Homo sapiens TMEM108 – Transmembrane protein 108 [Q6UXF1]

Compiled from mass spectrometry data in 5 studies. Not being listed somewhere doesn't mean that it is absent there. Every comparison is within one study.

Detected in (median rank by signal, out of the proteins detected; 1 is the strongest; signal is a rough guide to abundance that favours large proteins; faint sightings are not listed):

  Mast97 cells: #1300 of 8700 (1 study)
  KCNR cells: #1800 of 8700 (1 study)
  MAST109 cells: #2700 of 8700 (1 study)
  Merkel cell carcinoma xenograft tumor (Homo sapiens with Mus musculus): #4100 of 11000 (1 study)
  SH-SY5Y cells: #4100 of 7900 (2 studies, 4000 to 4100)

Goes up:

  large cell neuroendocrine carcinoma vs adenocarcinoma [early-stage non-small cell lung cancer tumours]: 1.8x (n=10)
  ALKAL2 with lorlatinib vs ALKAL2 alone, 24 h [human NB1 neuroblastoma cells]: 1.4x (n=2)

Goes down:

  differentiated vs undifferentiated, wild type [human SH-SY5Y neuroblastoma cells]: quantified only in Undiff WT (n=3)